# Methanethiol oxidase (SELENBP1) in Gallus gallus

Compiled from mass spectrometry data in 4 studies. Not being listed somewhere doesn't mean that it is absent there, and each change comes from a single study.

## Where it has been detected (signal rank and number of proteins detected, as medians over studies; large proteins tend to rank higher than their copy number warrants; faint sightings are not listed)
- bursa of Fabricius (Gallus gallus with Reticuloendotheliosis virus)	no. 830 of 5600 (1 study)
- liver	no. 830 of 3300 (2 studies, 820 to 830)
- chondrogenic micromass culture	no. 2200 of 5900 (1 study)

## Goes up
- chondrogenic micromass cultures from chicken embryonic limb bud chondroprogenitor cells; day 15 vs day 1 of chondrogenic culture: 2.5-fold (n=3)
- chondrogenic micromass cultures from chicken embryonic limb bud chondroprogenitor cells; day 6 vs day 1 of chondrogenic culture: 4.4-fold (n=3)